== Bordetella pertussis dxs (1-deoxy-D-xylulose-5-phosphate synthase) ==

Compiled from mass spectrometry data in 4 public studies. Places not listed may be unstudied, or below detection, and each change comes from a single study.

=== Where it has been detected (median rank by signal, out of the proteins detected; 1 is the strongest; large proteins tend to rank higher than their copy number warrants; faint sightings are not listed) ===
* cultured cells | rank 610 of 1500 (3 studies, 570 to 820)

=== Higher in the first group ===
* Bordetella pertussis Tohama I cultured in Steiner-Scholte medium | hfq deletion vs wild type, both in iron-depleted medium | 2.2× (n=4)
* Bordetella pertussis Tohama I cultured in Steiner-Scholte medium | iron-depleted vs iron-replete medium, hfq mutant | 2× (n=4)